== ELOB, Elongin B, Canis lupus [F1Q2Y7] ==

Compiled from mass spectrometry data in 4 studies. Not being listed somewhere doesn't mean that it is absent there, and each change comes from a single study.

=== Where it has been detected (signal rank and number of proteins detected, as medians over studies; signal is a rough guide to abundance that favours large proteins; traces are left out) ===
• SI-6 cells (Canis lupus familiaris with Influenza A virus) | #430 of 1300 (1 study)
• MDCK cells (Canis lupus familiaris with Influenza A virus) | #480 of 1300 (1 study)
• endothelial colony-forming cells | #1400 of 7200 (1 study)

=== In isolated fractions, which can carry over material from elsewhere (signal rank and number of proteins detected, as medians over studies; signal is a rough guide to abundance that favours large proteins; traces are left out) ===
• MDCK cells, extracellular vesicles | #200 of 780 (1 study)

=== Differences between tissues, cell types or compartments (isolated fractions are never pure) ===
• pooled cerebrospinal fluid from dogs; SEC fraction 3 (EV-enriched) vs intact CSF: quantified only in SEC fraction 3 (n=3)